== Trypanosoma cruzi Leishmanolysin-like peptidase (Tc00.1047053506401.380) [Q4E3Q7] ==

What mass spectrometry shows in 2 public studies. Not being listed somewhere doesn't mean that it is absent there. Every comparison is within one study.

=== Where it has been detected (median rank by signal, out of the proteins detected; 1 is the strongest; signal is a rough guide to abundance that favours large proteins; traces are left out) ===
epimastigotes [#1100 of 7500 (1 study)]
trypomastigotes [#1000 of 3400 (1 study)]
cultured cells [#1100 of 1900 (1 study)]